== PpV – Serine/threonine-protein phosphatase 6 catalytic subunit, Drosophila melanogaster ==

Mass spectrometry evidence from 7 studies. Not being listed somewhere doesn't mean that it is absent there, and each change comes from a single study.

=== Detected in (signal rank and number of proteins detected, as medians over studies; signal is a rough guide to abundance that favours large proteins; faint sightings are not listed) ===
* preblastoderm embryo extract; rank 910 of 2500 (1 study)
* S2R+ cells; rank 1500 of 4200 (1 study)
* prepupa; rank 4400 of 6900 (1 study)

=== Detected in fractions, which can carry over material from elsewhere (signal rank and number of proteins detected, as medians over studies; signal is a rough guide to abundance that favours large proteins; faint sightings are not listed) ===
* L2-4 cells, cytoplasm; rank 820 of 3300 (1 study)

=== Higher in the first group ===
* P. entomophila infection (16 h) vs uninfected [dissected guts of adult female Drosophila melanogaster]: 1.9-fold (n=5)
* salm knockdown vs wild type [indirect flight muscles of adult Drosophila melanogaster]: 3.5-fold (n=2)

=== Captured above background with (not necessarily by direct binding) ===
* V5-Sting pull-down vs EGFP control [anti-V5 pull-downs from Drosophila melanogaster S2 cells]: 14-fold (n=6)